**Alcohol dehydrogenase, zinc-containing (PP_4760), Pseudomonas putida**

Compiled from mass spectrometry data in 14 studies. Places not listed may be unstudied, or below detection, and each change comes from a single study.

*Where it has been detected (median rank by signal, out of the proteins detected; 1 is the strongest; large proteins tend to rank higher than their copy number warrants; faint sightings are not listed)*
cultured cells  #770 of 2000 (14 studies, middle half 710 to 910)

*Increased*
acetate vs glucose as carbon source, in Pseudomonas putida KT2440 wild-type strain cultures: 5.7x (n=3)
24 h vs 8 h in deepwell plates, in Pseudomonas putida KT2440 engineered strain 2595: 1.7x (n=3)
48 h vs 8 h in deepwell plates, in Pseudomonas putida KT2440 engineered strain 2595: 1.5x (n=3)
48 h vs 8 h in tubes, in Pseudomonas putida KT2440 engineered strain 2595: 2.1x (n=3)

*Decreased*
isoprenol vs no isoprenol, in Pseudomonas putida KT2440 strain HGL0640 cultured in M9 glucose medium: 2.2x (n=3)
CRISPRi PP_0812+PP_0813+PP_1317 vs control strain, in Pseudomonas putida KT2440 CRISPRi strains engineered for isoprenol production: 7.8x (n=3)
CRISPRi PP_0812+PP_0813+PP_4189 vs control strain, in Pseudomonas putida KT2440 CRISPRi strains engineered for isoprenol production: 3.3x (n=3)
acetate-evolved clone vs parental strain, both grown in 100 mM acetate, in genome-reduced Pseudomonas putida KT2440 SEM1.4 cells grown on acetate minimal medium: 1.8x (n=4)
gacA E197K and fabB L77P double mutant vs parental strain, both grown in 100 mM acetate, in genome-reduced Pseudomonas putida KT2440 SEM1.4 cells grown on acetate minimal medium: 1.5x (n=4)